**Proteome of human primary breast tumours from patients without ipsilateral recurrence [1-470 of 2824]**

Fresh-frozen primary breast cancers were taken from women treated with breast-conserving surgery who did not go on to develop a tumour recurrence in the same breast. Tissue was lysed and split into DNA, RNA and protein fractions, and the protein fraction was digested and measured by data-independent acquisition mass spectrometry. These tumours served as a comparison group for primary tumours that later recurred.

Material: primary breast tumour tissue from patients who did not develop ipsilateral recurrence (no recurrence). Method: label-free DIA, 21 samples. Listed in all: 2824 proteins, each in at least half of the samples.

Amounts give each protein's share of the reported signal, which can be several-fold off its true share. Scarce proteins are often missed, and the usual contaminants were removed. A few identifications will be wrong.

- Albumin (ALB); 15%
- Collagen alpha-3(VI) chain (COL6A3); 3.8%
- Hemoglobin subunit alpha (HBA1); 3.7%
- Hemoglobin subunit beta (HBB); 1.9%
- Lumican (LUM); 1.9%
- Vimentin (VIM); 1.8%
- Histone H4 (H4C1); 1.5%
- Collagen alpha-1(VI) chain (COL6A1); 1.2%
- Glyceraldehyde-3-phosphate dehydrogenase (GAPDH); 1.2%
- Filamin-A (FLNA); 1.1%
- Immunoglobulin heavy constant gamma 1 (IGHG1); 1.1%
- Keratin, type II cytoskeletal 8 (KRT8); 1.1%
- Keratin, type I cytoskeletal 19 (KRT19); 1.1%
- Collagen alpha-1(I) chain (COL1A1); 1%
- Neuroblast differentiation-associated protein AHNAK (AHNAK); 0.92%
- Apolipoprotein A-I (APOA1); 0.84%
- Collagen alpha-2(VI) chain (COL6A2); 0.83%
- Mimecan (OGN); 0.78%
- Periostin (POSTN); 0.76%
- Alpha-1-antitrypsin (SERPINA1); 0.71%
- ATP synthase F(1) complex subunit beta, mitochondrial (ATP5F1B); 0.71%
- Biglycan (BGN); 0.68%
- Pyruvate kinase PKM (PKM); 0.66%
- Serotransferrin (TF); 0.62%
- Fatty acid synthase (FASN); 0.6%
- Collagen alpha-1(XIV) chain (COL14A1); 0.59%
- Immunoglobulin kappa constant (IGKC); 0.56%
- ATP synthase F(1) complex subunit alpha, mitochondrial (ATP5F1A); 0.52%
- Endoplasmic reticulum chaperone BiP (HSPA5); 0.49%, found in 20 of 21
- Alpha-enolase (ENO1); 0.48%
- Fructose-bisphosphate aldolase A (ALDOA); 0.46%
- Fibronectin (FN1); 0.46%
- Complement C3 (C3); 0.45%
- Prolargin (PRELP); 0.45%
- Annexin A5 (ANXA5); 0.43%
- Collagen alpha-1(XII) chain (COL12A1); 0.43%
- Annexin A2 (ANXA2); 0.42%
- Filamin-B (FLNB); 0.42%
- Keratin, type II cytoskeletal 7 (KRT7); 0.4%
- Peroxiredoxin-2 (PRDX2); 0.39%
- Fibrinogen gamma chain (FGG); 0.39%
- Heat shock cognate 71 kDa protein (HSPA8); 0.38%
- Decorin (DCN); 0.36%
- Gelsolin (GSN); 0.35%
- Annexin A6 (ANXA6); 0.34%
- Collagen alpha-2(I) chain (COL1A2); 0.33%
- Protein disulfide-isomerase A3 (PDIA3); 0.32%
- Profilin-1 (PFN1); 0.32%
- Peptidyl-prolyl cis-trans isomerase A (PPIA); 0.31%
- Endoplasmin (HSP90B1); 0.3%, found in 20 of 21
- L-lactate dehydrogenase A chain (LDHA); 0.28%
- Malate dehydrogenase, mitochondrial (MDH2); 0.27%
- Prelamin-A/C (LMNA); 0.27%, found in 20 of 21
- Thymosin beta-10 (TMSB10); 0.26%
- Metal transporter CNNM2 (CNNM2); 0.26%
- Asporin (ASPN); 0.25%
- Triosephosphate isomerase (TPI1); 0.25%
- Plectin (PLEC); 0.24%
- Thymidine phosphorylase (TYMP); 0.24%
- Annexin A1 (ANXA1); 0.24%
- Fibrinogen alpha chain (FGA); 0.24%
- Vinculin (VCL); 0.23%
- Phosphoglycerate kinase 1 (PGK1); 0.23%
- Talin-1 (TLN1); 0.23%
- Keratin, type I cytoskeletal 18 (KRT18); 0.22%
- Neutral alpha-glucosidase AB (GANAB); 0.22%
- Ubiquitin-like modifier-activating enzyme 1 (UBA1); 0.22%
- Alpha-actinin-4 (ACTN4); 0.22%
- Trifunctional enzyme subunit alpha, mitochondrial (HADHA); 0.21%
- Fibrinogen beta chain (FGB); 0.21%
- Alpha-1-antichymotrypsin (SERPINA3); 0.21%
- Peptidyl-prolyl cis-trans isomerase B (PPIB); 0.21%
- Immunoglobulin heavy constant alpha 1 (IGHA1); 0.2%
- Peroxiredoxin-1 (PRDX1); 0.2%
- Transitional endoplasmic reticulum ATPase (VCP); 0.19%
- Cathepsin D (CTSD); 0.19%
- Transgelin-2 (TAGLN2); 0.19%
- Myosin-9 (MYH9); 0.19%
- Clathrin heavy chain 1 (CLTC); 0.19%
- Ras GTPase-activating-like protein IQGAP1 (IQGAP1); 0.19%
- Elongation factor 2 (EEF2); 0.18%
- Galectin-1 (LGALS1); 0.18%
- Alpha-actinin-1 (ACTN1); 0.17%
- Phosphatidylethanolamine-binding protein 1 (PEBP1); 0.17%
- 60 kDa heat shock protein, mitochondrial (HSPD1); 0.17%
- Transketolase (TKT); 0.16%
- 14-3-3 protein zeta/delta (YWHAZ); 0.16%
- Serpin H1 (SERPINH1); 0.16%
- Protein disulfide-isomerase (P4HB); 0.16%
- Cytosolic non-specific dipeptidase (CNDP2); 0.16%
- Versican core protein (VCAN); 0.15%
- Transgelin (TAGLN); 0.15%
- Ferritin light chain (FTL); 0.15%
- Heat shock protein beta-1 (HSPB1); 0.15%
- Tenascin (TNC); 0.15%
- Peroxiredoxin-6 (PRDX6); 0.15%
- Heterogeneous nuclear ribonucleoprotein K (HNRNPK); 0.14%
- Cytoplasmic dynein 1 heavy chain 1 (DYNC1H1); 0.14%
- Methanethiol oxidase (SELENBP1); 0.13%
- Interleukin enhancer-binding factor 3 (ILF3); 0.13%
- Basement membrane-specific heparan sulfate proteoglycan core protein (HSPG2); 0.13%
- Glutathione S-transferase P (GSTP1); 0.13%
- Transforming growth factor-beta-induced protein ig-h3 (TGFBI); 0.13%
- Protein disulfide-isomerase A6 (PDIA6); 0.13%
- Methionine--tRNA ligase, cytoplasmic (MARS1); 0.13%
- Potassium-transporting ATPase alpha chain 1 (ATP4A); 0.13%
- Aldo-keto reductase family 1 member A1 (AKR1A1); 0.12%
- X-ray repair cross-complementing protein 6 (XRCC6); 0.12%
- Heterogeneous nuclear ribonucleoproteins A2/B1 (HNRNPA2B1); 0.12%
- Alpha-2-macroglobulin (A2M); 0.12%
- Parkinson disease protein 7 (PARK7); 0.11%
- Puromycin-sensitive aminopeptidase (NPEPPS); 0.11%
- Adenosylhomocysteinase (AHCY); 0.11%
- Hemoglobin subunit delta (HBD); 0.11%
- Dihydropyrimidinase-related protein 3 (DPYSL3); 0.11%
- Sorting nexin-27 (SNX27); 0.11%
- Small ribosomal subunit protein uS3 (RPS3); 0.11%
- Cytosol aminopeptidase (LAP3); 0.11%
- Small ribosomal subunit protein uS2 (RPSA); 0.11%
- UDP-glucose 6-dehydrogenase (UGDH); 0.11%
- X-ray repair cross-complementing protein 5 (XRCC5); 0.11%
- Vitronectin (VTN); 0.11%
- Heterogeneous nuclear ribonucleoprotein M (HNRNPM); 0.11%
- EH domain-containing protein 2 (EHD2); 0.1%
- Prohibitin-2 (PHB2); 0.1%
- Stress-70 protein, mitochondrial (HSPA9); 0.1%
- Tubulin beta chain (TUBB); 0.1%
- Zinc-alpha-2-glycoprotein (AZGP1); 0.098%
- Rab GDP dissociation inhibitor beta (GDI2); 0.098%
- Bifunctional purine biosynthesis protein ATIC (ATIC); 0.098%
- DNA-dependent protein kinase catalytic subunit (PRKDC); 0.097%
- Very long-chain specific acyl-CoA dehydrogenase, mitochondrial (ACADVL); 0.096%
- Malate dehydrogenase, cytoplasmic (MDH1); 0.096%
- Calpain-1 catalytic subunit (CAPN1); 0.095%
- Large ribosomal subunit protein uL30 (RPL7); 0.093%
- Serum amyloid P-component (APCS); 0.092%
- Glutathione S-transferase omega-1 (GSTO1); 0.092%
- Glucose-6-phosphate isomerase (GPI); 0.091%
- Myoferlin (MYOF); 0.089%
- T-complex protein 1 subunit theta (CCT8); 0.089%
- Heterogeneous nuclear ribonucleoprotein U (HNRNPU); 0.088%, found in 18 of 21
- Cullin-associated NEDD8-dissociated protein 1 (CAND1); 0.088%
- Dolichyl-diphosphooligosaccharide--protein glycosyltransferase subunit 1 (RPN1); 0.086%
- Vitamin D-binding protein (GC); 0.086%
- Proteasome activator complex subunit 1 (PSME1); 0.086%
- Perilipin-3 (PLIN3); 0.085%
- Hemopexin (HPX); 0.085%
- Coatomer subunit alpha (COPA); 0.085%
- Antithrombin-III (SERPINC1); 0.085%
- Apolipoprotein A-IV (APOA4); 0.085%
- T-complex protein 1 subunit beta (CCT2); 0.084%
- Large ribosomal subunit protein eL13 (RPL13); 0.083%
- Large ribosomal subunit protein P2 (RPLP2); 0.083%
- Calreticulin (CALR); 0.083%, found in 17 of 21
- Apolipoprotein B-100 (APOB); 0.082%
- V-type proton ATPase catalytic subunit A (ATP6V1A); 0.082%
- Elongation factor 1-delta (EEF1D); 0.082%
- Protein disulfide-isomerase A4 (PDIA4); 0.082%
- LIM and SH3 domain protein 1 (LASP1); 0.081%
- Acid ceramidase (ASAH1); 0.081%
- Myosin light polypeptide 6 (MYL6); 0.081%
- ATP synthase peripheral stalk subunit OSCP, mitochondrial (ATP5PO); 0.081%
- Fibulin-1 (FBLN1); 0.08%
- Heterogeneous nuclear ribonucleoprotein D0 (HNRNPD); 0.08%
- Splicing factor, proline- and glutamine-rich (SFPQ); 0.079%
- Heat shock 70 kDa protein 6 (HSPA6); 0.079%, found in 19 of 21
- Galectin-3 (LGALS3); 0.077%
- Prohibitin 1 (PHB1); 0.077%
- Programmed cell death 6-interacting protein (PDCD6IP); 0.077%
- Transthyretin (TTR); 0.077%
- Haptoglobin (HP); 0.076%
- Cofilin-1 (CFL1); 0.076%
- Perilipin-1 (PLIN1); 0.075%, found in 20 of 21
- Core histone macro-H2A.1 (MACROH2A1); 0.074%
- Staphylococcal nuclease domain-containing protein 1 (SND1); 0.074%
- FERM and PDZ domain-containing protein 1 (FRMPD1); 0.073%
- Aminopeptidase B (RNPEP); 0.072%
- Dihydropyrimidinase-related protein 2 (DPYSL2); 0.072%
- Ceruloplasmin (CP); 0.072%
- Rho GTPase-activating protein 1 (ARHGAP1); 0.072%
- Sulfide:quinone oxidoreductase, mitochondrial (SQOR); 0.071%
- T-complex protein 1 subunit gamma (CCT3); 0.071%
- Inter-alpha-trypsin inhibitor heavy chain H2 (ITIH2); 0.071%
- Spectrin alpha chain, non-erythrocytic 1 (SPTAN1); 0.071%, found in 20 of 21
- Plastin-2 (LCP1); 0.071%
- Far upstream element-binding protein 1 (FUBP1); 0.07%
- Actin-related protein 2/3 complex subunit 4 (ARPC4); 0.07%
- Small ribosomal subunit protein uS13 (RPS18); 0.07%
- 6-phosphogluconate dehydrogenase, decarboxylating (PGD); 0.07%
- ATP-dependent RNA helicase A (DHX9); 0.07%
- 4-trimethylaminobutyraldehyde dehydrogenase (ALDH9A1); 0.069%
- Ubiquitin carboxyl-terminal hydrolase 5 (USP5); 0.069%
- Trifunctional enzyme subunit beta, mitochondrial (HADHB); 0.068%
- Coatomer subunit beta (COPB1); 0.068%
- L-lactate dehydrogenase B chain (LDHB); 0.067%
- Elongation factor 1-gamma (EEF1G); 0.067%
- Non-selective voltage-gated ion channel VDAC1 (VDAC1); 0.066%
- Thioredoxin-dependent peroxide reductase, mitochondrial (PRDX3); 0.065%
- Adenylyl cyclase-associated protein 1 (CAP1); 0.065%
- Small ribosomal subunit protein RACK1 (RACK1); 0.065%
- All-trans-retinol dehydrogenase [NAD(+)] ADH1B (ADH1B); 0.064%, found in 20 of 21
- Signal transducer and activator of transcription 1-alpha/beta (STAT1); 0.064%
- Large ribosomal subunit protein uL4 (RPL4); 0.064%
- Citrate synthase, mitochondrial (CS); 0.063%
- 2,4-dienoyl-CoA reductase [(3E)-enoyl-CoA-producing], mitochondrial (DECR1); 0.063%
- Plasma protease C1 inhibitor (SERPING1); 0.062%
- Mast cell carboxypeptidase A (CPA3); 0.062%
- Heat shock protein HSP 90-alpha (HSP90AA1); 0.062%, found in 16 of 21
- Lysosomal alpha-glucosidase (GAA); 0.062%
- Glucosidase 2 subunit beta (PRKCSH); 0.062%
- Small ribosomal subunit protein uS15 (RPS13); 0.061%
- Spectrin beta chain, non-erythrocytic 1 (SPTBN1); 0.061%
- Small ribosomal subunit protein uS4 (RPS9); 0.061%
- Clusterin (CLU); 0.061%
- Adenine phosphoribosyltransferase (APRT); 0.061%
- Glutamate dehydrogenase 1, mitochondrial (GLUD1); 0.061%
- NADH-cytochrome b5 reductase 3 (CYB5R3); 0.06%
- BTB/POZ domain-containing protein KCTD12 (KCTD12); 0.059%
- Transcription intermediary factor 1-beta (TRIM28); 0.059%
- Large ribosomal subunit protein uL15 (RPL27A); 0.059%
- Actin-related protein 3 (ACTR3); 0.059%
- Pigment epithelium-derived factor (SERPINF1); 0.058%
- Heat shock protein HSP 90-beta (HSP90AB1); 0.058%, found in 19 of 21
- Major vault protein (MVP); 0.058%
- WD repeat-containing protein 1 (WDR1); 0.058%
- Non-POU domain-containing octamer-binding protein (NONO); 0.058%
- Carbonic anhydrase 1 (CA1); 0.057%
- F-actin-capping protein subunit beta (CAPZB); 0.057%
- Filamin-C (FLNC); 0.057%
- Transaldolase (TALDO1); 0.057%
- Protein S100-A10 (S100A10); 0.056%
- Septin-2 (SEPTIN2); 0.056%
- Elongation factor Tu, mitochondrial (TUFM); 0.056%
- Hexokinase-1 (HK1); 0.056%
- Adapter SH3BGRL (SH3BGRL); 0.056%
- Dolichyl-diphosphooligosaccharide--protein glycosyltransferase subunit 2 (RPN2); 0.056%
- Annexin A4 (ANXA4); 0.056%
- Unconventional myosin-Ic (MYO1C); 0.055%
- Superoxide dismutase [Mn], mitochondrial (SOD2); 0.055%
- Immunoglobulin heavy constant gamma 2 (IGHG2); 0.055%
- Alpha-1B-glycoprotein (A1BG); 0.055%
- Serine/threonine-protein phosphatase 2A 65 kDa regulatory subunit A alpha isoform (PPP2R1A); 0.055%
- Acetyl-CoA acetyltransferase, mitochondrial (ACAT1); 0.054%
- Dihydrolipoyllysine-residue succinyltransferase component of 2-oxoglutarate dehydrogenase complex, mitochondrial (DLST); 0.054%
- Galectin-3-binding protein (LGALS3BP); 0.054%
- Interleukin enhancer-binding factor 2 (ILF2); 0.054%
- Isocitrate dehydrogenase [NADP], mitochondrial (IDH2); 0.054%
- Probable ATP-dependent RNA helicase DDX17 (DDX17); 0.054%
- Moesin (MSN); 0.054%, found in 18 of 21
- Thioredoxin domain-containing protein 5 (TXNDC5); 0.053%
- Aspartate aminotransferase, mitochondrial (GOT2); 0.053%
- NADH-ubiquinone oxidoreductase 75 kDa subunit, mitochondrial (NDUFS1); 0.053%
- Zyxin (ZYX); 0.053%
- Structural maintenance of chromosomes protein 2 (SMC2); 0.053%
- Large ribosomal subunit protein eL22 (RPL22); 0.053%
- Large ribosomal subunit protein uL11 (RPL12); 0.053%
- Heat shock-related 70 kDa protein 2 (HSPA2); 0.052%
- Vesicular integral-membrane protein VIP36 (LMAN2); 0.052%
- Actin-related protein 2 (ACTR2); 0.052%
- Rho GDP-dissociation inhibitor 1 (ARHGDIA); 0.052%
- Small ribosomal subunit protein uS8 (RPS15A); 0.051%
- Cytoskeleton-associated protein 4 (CKAP4); 0.051%, found in 18 of 21
- Arylamine N-acetyltransferase 1 (NAT1); 0.051%, found in 20 of 21
- UTP--glucose-1-phosphate uridylyltransferase (UGP2); 0.05%
- Tripeptidyl-peptidase 1 (TPP1); 0.05%, found in 20 of 21
- Lactotransferrin (LTF); 0.05%, found in 20 of 21
- Small ribosomal subunit protein uS11 (RPS14); 0.05%
- Chloride intracellular channel protein 1 (CLIC1); 0.05%
- Ribonuclease inhibitor (RNH1); 0.05%
- Immunoglobulin heavy constant alpha 2 (IGHA2); 0.05%
- Fructose-1,6-bisphosphatase 1 (FBP1); 0.05%
- Macrophage-capping protein (CAPG); 0.05%
- T-complex protein 1 subunit alpha (TCP1); 0.05%
- ATP-citrate synthase (ACLY); 0.05%
- Large ribosomal subunit protein eL27 (RPL27); 0.049%
- Polypyrimidine tract-binding protein 1 (PTBP1); 0.048%
- Heterogeneous nuclear ribonucleoproteins C1/C2 (HNRNPC); 0.048%, found in 19 of 21
- Apolipoprotein E (APOE); 0.048%
- Small ribosomal subunit protein uS9 (RPS16); 0.048%
- C-1-tetrahydrofolate synthase, cytoplasmic (MTHFD1); 0.048%
- Aconitate hydratase, mitochondrial (ACO2); 0.048%
- Serpin B6 (SERPINB6); 0.048%
- Thrombospondin-1 (THBS1); 0.047%
- Asparaginyl-tRNA synthetase (NARS2); 0.047%
- GTP-binding nuclear protein Ran (RAN); 0.047%
- Small ribosomal subunit protein uS5 (RPS2); 0.047%
- Protein S100-A4 (S100A4); 0.047%
- 3-hydroxyacyl-CoA dehydrogenase type-2 (HSD17B10); 0.046%
- Amine oxidase [copper-containing] 3 (AOC3); 0.046%, found in 19 of 21
- Desmoplakin (DSP); 0.046%, found in 19 of 21
- Small ribosomal subunit protein eS19 (RPS19); 0.046%
- Methylmalonate-semialdehyde/malonate-semialdehyde dehydrogenase [acylating], mitochondrial (ALDH6A1); 0.045%
- Heterogeneous nuclear ribonucleoprotein R (HNRNPR); 0.045%
- Zinc finger protein 24 (ZNF24); 0.045%, found in 17 of 21
- Large ribosomal subunit protein uL5 (RPL11); 0.045%
- Fatty acid-binding protein, adipocyte (FABP4); 0.044%, found in 20 of 21
- Coagulation factor XIII A chain (F13A1); 0.044%
- Aldehyde dehydrogenase, mitochondrial (ALDH2); 0.044%
- Alpha-aminoadipic semialdehyde dehydrogenase (ALDH7A1); 0.044%
- Phosphoglycerate mutase 1 (PGAM1); 0.044%
- Isocitrate dehydrogenase [NADP] cytoplasmic (IDH1); 0.043%
- Proteasome activator complex subunit 2 (PSME2); 0.043%
- Calnexin (CANX); 0.043%, found in 20 of 21
- Synaptic vesicle membrane protein VAT-1 homolog (VAT1); 0.043%
- Catenin alpha-1 (CTNNA1); 0.043%
- Large ribosomal subunit protein eL8 (RPL7A); 0.043%
- Fumarylacetoacetase (FAH); 0.043%
- Glycogen phosphorylase, brain form (PYGB); 0.043%
- Aspartate--tRNA ligase, cytoplasmic (DARS1); 0.043%
- Protein transport protein Sec31A (SEC31A); 0.042%
- Dermatopontin (DPT); 0.042%, found in 20 of 21
- Peroxiredoxin-5, mitochondrial (PRDX5); 0.042%
- Large ribosomal subunit protein eL6 (RPL6); 0.042%, found in 17 of 21
- Aldehyde dehydrogenase 1A1 (ALDH1A1); 0.042%
- Small ribosomal subunit protein eS1 (RPS3A); 0.042%
- Annexin A3 (ANXA3); 0.041%
- Flavin reductase (NADPH) (BLVRB); 0.041%
- Far upstream element-binding protein 2 (KHSRP); 0.041%
- Adenylate kinase 2, mitochondrial (AK2); 0.041%
- Endoplasmic reticulum resident protein 29 (ERP29); 0.041%
- Dolichyl-diphosphooligosaccharide--protein glycosyltransferase 48 kDa subunit (DDOST); 0.041%
- Histone H1.5 (H1-5); 0.04%, found in 16 of 21
- Biliverdin reductase A (BLVRA); 0.04%
- N-acetylneuraminate-9-phosphate synthase (NANS); 0.04%
- Glucose-6-phosphate 1-dehydrogenase (G6PD); 0.04%
- Microtubule-associated protein 4 (MAP4); 0.04%
- EMILIN-1 (EMILIN1); 0.039%
- Non-selective voltage-gated ion channel VDAC2 (VDAC2); 0.039%
- Eukaryotic initiation factor 4A-I (EIF4A1); 0.039%
- Rho GDP-dissociation inhibitor 2 (ARHGDIB); 0.039%
- Heterogeneous nuclear ribonucleoprotein L (HNRNPL); 0.039%
- Lactoylglutathione lyase (GLO1); 0.039%
- Delta(3,5)-Delta(2,4)-dienoyl-CoA isomerase, mitochondrial (ECH1); 0.038%
- T-complex protein 1 subunit delta (CCT4); 0.038%
- Epoxide hydrolase 1 (EPHX1); 0.038%
- Heterogeneous nuclear ribonucleoprotein Q (SYNCRIP); 0.038%
- Elongation factor 1-beta (EEF1B2); 0.038%
- Leukotriene A-4 hydrolase (LTA4H); 0.038%
- Catalase (CAT); 0.038%
- Glutathione peroxidase 1 (GPX1); 0.038%
- Heat shock 70 kDa protein 4 (HSPA4); 0.037%, found in 19 of 21
- Calponin-1 (CNN1); 0.037%
- Coronin-1B (CORO1B); 0.037%
- S-formylglutathione hydrolase (ESD); 0.037%
- Lamin-B2 (LMNB2); 0.037%, found in 18 of 21
- Deoxynucleoside triphosphate triphosphohydrolase SAMHD1 (SAMHD1); 0.037%
- Laminin subunit beta-2 (LAMB2); 0.036%
- Carbonic anhydrase 2 (CA2); 0.036%
- Inter-alpha-trypsin inhibitor heavy chain H1 (ITIH1); 0.036%
- Cytoplasmic aconitate hydratase (ACO1); 0.036%
- Prosaposin (PSAP); 0.036%
- ATP-dependent RNA helicase DDX1 (DDX1); 0.036%
- Ras-related protein Rab-7a (RAB7A); 0.036%
- Hypoxia up-regulated protein 1 (HYOU1); 0.036%
- Peroxisomal multifunctional enzyme type 2 (HSD17B4); 0.035%
- Fructose-bisphosphate aldolase C (ALDOC); 0.035%
- Vigilin (HDLBP); 0.035%, found in 18 of 21
- N-acetyl-D-glucosamine kinase (NAGK); 0.035%
- Peptidyl-prolyl cis-trans isomerase FKBP4 (FKBP4); 0.035%, found in 20 of 21
- Integrin beta-1 (ITGB1); 0.035%
- Enoyl-CoA hydratase, mitochondrial (ECHS1); 0.035%
- ELAV-like protein 1 (ELAVL1); 0.035%
- 10 kDa heat shock protein, mitochondrial (HSPE1); 0.035%
- Adipocyte plasma membrane-associated protein (APMAP); 0.034%
- Membrane-associated progesterone receptor component 2 (PGRMC2); 0.034%
- Coatomer subunit beta' (COPB2); 0.034%
- Putative protein-lysine deacylase ABHD14B (ABHD14B); 0.034%
- Bifunctional glutamate/proline--tRNA ligase (EPRS1); 0.033%, found in 18 of 21
- Leukocyte elastase inhibitor (SERPINB1); 0.033%
- Cytochrome b-c1 complex subunit 2, mitochondrial (UQCRC2); 0.033%
- Protein ERGIC-53 (LMAN1); 0.033%
- Glutathione S-transferase kappa 1 (GSTK1); 0.033%
- Phosphoglucomutase-1 (PGM1); 0.033%
- Inter-alpha-trypsin inhibitor heavy chain H4 (ITIH4); 0.033%
- Splicing factor 3B subunit 1 (SF3B1); 0.033%
- Solute carrier family 25 member 3 (SLC25A3); 0.033%
- Glutathione peroxidase 3 (GPX3); 0.033%
- Tubulin beta-6 chain (TUBB6); 0.032%
- Kininogen-1 (KNG1); 0.032%
- Phosphopentomutase (PGM2); 0.032%
- Nidogen-1 (NID1); 0.032%
- PDZ and LIM domain protein 1 (PDLIM1); 0.032%
- 3-ketoacyl-CoA thiolase, mitochondrial (ACAA2); 0.032%
- F-actin-capping protein subunit alpha-1 (CAPZA1); 0.032%
- Actin-related protein 2/3 complex subunit 2 (ARPC2); 0.032%
- Tryptophan--tRNA ligase, cytoplasmic (WARS1); 0.032%
- Proteasome subunit alpha type-2 (PSMA2); 0.032%
- Poly [ADP-ribose] polymerase 1 (PARP1); 0.032%, found in 18 of 21
- 26S proteasome regulatory subunit 6A (PSMC3); 0.032%
- 14-3-3 protein gamma (YWHAG); 0.031%
- RuvB-like 1 (RUVBL1); 0.031%
- ATP synthase F(0) complex subunit g, mitochondrial (ATP5MG); 0.031%
- Scinderin (SCIN); 0.031%
- Vesicle-trafficking protein SEC22b (SEC22B); 0.031%
- 6-phosphogluconolactonase (PGLS); 0.031%
- NADH-cytochrome b5 reductase 1 (CYB5R1); 0.031%
- Immunoglobulin heavy constant mu (IGHM); 0.031%
- Collagen alpha-2(V) chain (COL5A2); 0.031%, found in 20 of 21
- Coatomer subunit delta (ARCN1); 0.031%
- Eukaryotic initiation factor 4A-III (EIF4A3); 0.031%
- Extended synaptotagmin-1 (ESYT1); 0.03%
- Cell cycle and apoptosis regulator protein 2 (CCAR2); 0.03%
- MICOS complex subunit MIC60 (IMMT); 0.03%, found in 18 of 21
- Programmed cell death protein 4 (PDCD4); 0.03%
- Nucleophosmin (NPM1); 0.03%, found in 18 of 21
- Inosine-5'-monophosphate dehydrogenase 2 (IMPDH2); 0.03%
- 14-3-3 protein epsilon (YWHAE); 0.03%
- Tumor protein D54 (TPD52L2); 0.03%
- Dynactin subunit 2 (DCTN2); 0.03%
- 26S proteasome non-ATPase regulatory subunit 5 (PSMD5); 0.03%
- Low molecular weight phosphotyrosine protein phosphatase (ACP1); 0.03%
- Voltage-gated monoatomic cation channel TMEM109 (TMEM109); 0.03%
- Leucine-rich repeat-containing protein 47 (LRRC47); 0.03%
- Small ribosomal subunit protein eS7 (RPS7); 0.03%
- Prolow-density lipoprotein receptor-related protein 1 (LRP1); 0.03%
- Stress-induced-phosphoprotein 1 (STIP1); 0.029%, found in 18 of 21
- AP-2 complex subunit beta (AP2B1); 0.029%
- Acylamino-acid-releasing enzyme (APEH); 0.029%
- RNA-splicing ligase RtcB homolog (RTCB); 0.029%
- Calpain-2 catalytic subunit (CAPN2); 0.029%
- Rab GDP dissociation inhibitor alpha (GDI1); 0.029%
- Complement factor B (CFB); 0.029%
- Actin-related protein 2/3 complex subunit 5 (ARPC5); 0.029%
- Septin-9 (SEPTIN9); 0.029%
- Fumarate hydratase, mitochondrial (FH); 0.029%
- Barrier-to-autointegration factor (BANF1); 0.029%
- Transmembrane emp24 domain-containing protein 10 (TMED10); 0.029%
- 26S proteasome regulatory subunit 7 (PSMC2); 0.029%
- Small ribosomal subunit protein eS10 (RPS10); 0.029%, found in 20 of 21
- Thrombospondin-2 (THBS2); 0.029%, found in 19 of 21
- Cell division control protein 42 homolog (CDC42); 0.029%
- Lamin-B1 (LMNB1); 0.028%, found in 20 of 21
- Palladin (PALLD); 0.028%
- Nicotinamide N-methyltransferase (NNMT); 0.028%
- Transforming acidic coiled-coil-containing protein 2 (TACC2); 0.028%
- Apoptosis-inducing factor 1, mitochondrial (AIFM1); 0.028%
- Methylcrotonoyl-CoA carboxylase beta chain, mitochondrial (MCCC2); 0.028%
- Proteasome subunit beta type-1 (PSMB1); 0.028%
- Ferritin heavy chain (FTH1); 0.028%
- Heterogeneous nuclear ribonucleoprotein A3 (HNRNPA3); 0.028%
- Angiotensinogen (AGT); 0.028%
- Fibromodulin (FMOD); 0.028%
- Leucine-rich PPR motif-containing protein, mitochondrial (LRPPRC); 0.028%, found in 19 of 21
- Hydroxyacyl-coenzyme A dehydrogenase, mitochondrial (HADH); 0.028%
- Annexin A11 (ANXA11); 0.027%
- Alpha-2-HS-glycoprotein (AHSG); 0.027%
- L-xylulose reductase (DCXR); 0.027%
- Ubiquitin carboxyl-terminal hydrolase 14 (USP14); 0.027%
- Collagen alpha-1(XVIII) chain (COL18A1); 0.027%
- Vacuolar protein sorting-associated protein 35 (VPS35); 0.027%
- Fibrillin-1 (FBN1); 0.027%
- 14-3-3 protein eta (YWHAH); 0.027%
- Glycerol-3-phosphate dehydrogenase, mitochondrial (GPD2); 0.027%
- Small ribosomal subunit protein eS6 (RPS6); 0.027%
- Lipoma-preferred partner (LPP); 0.027%
- Arginine--tRNA ligase, cytoplasmic (RARS1); 0.027%
- Glutathione synthetase (GSS); 0.026%
- Peroxiredoxin-4 (PRDX4); 0.026%
- Scaffold protein ILK (ILK); 0.026%
- Carbonyl reductase [NADPH] 1 (CBR1); 0.026%
- Calponin-3 (CNN3); 0.026%
- Large ribosomal subunit protein uL23 (RPL23A); 0.026%
- Protein S100-A11 (S100A11); 0.026%
- ATP synthase F(1) complex subunit gamma, mitochondrial (ATP5F1C); 0.026%
- Phosphoenolpyruvate carboxykinase [GTP], mitochondrial (PCK2); 0.025%
- Anterior gradient protein 2 homolog (AGR2); 0.025%, found in 20 of 21
- PRA1 family protein 3 (ARL6IP5); 0.025%
- Ribosome-binding protein 1 (RRBP1); 0.025%, found in 16 of 21
- Dehydrogenase/reductase SDR family member 4 (DHRS4); 0.025%, found in 19 of 21
- Pre-mRNA-processing-splicing factor 8 (PRPF8); 0.025%

Bulk tumour tissue includes stroma, fat and blood as well as cancer cells, and their proteins outrank the tumour-cell markers. Extracellular matrix proteins rank high, including collagen VI chains and small leucine-rich proteoglycans such as lumican, mimecan, biglycan, decorin and prolargin, alongside plasma proteins like albumin, hemoglobin and transferrin. The luminal epithelial keratins 8, 19 and 7 and fatty acid synthase reflect the tumour cells, while perilipin-4 and glycerol-3-phosphate dehydrogenase point to surrounding adipose tissue.